## Uncharacterized protein (CHLRE_09g395350v5), Chlamydomonas reinhardtii

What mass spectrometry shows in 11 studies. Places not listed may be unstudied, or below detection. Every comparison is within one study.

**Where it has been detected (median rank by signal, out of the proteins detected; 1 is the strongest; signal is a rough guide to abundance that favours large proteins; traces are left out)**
• cultured cells [#890 of 2100 (9 studies, middle half 770 to 1000)]

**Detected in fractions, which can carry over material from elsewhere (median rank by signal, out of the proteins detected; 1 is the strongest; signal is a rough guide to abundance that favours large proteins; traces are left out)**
• cultured cells, thylakoid membranes [#150 of 1300 (1 study)]
• cultured cells, thylakoids [#490 of 2200 (1 study)]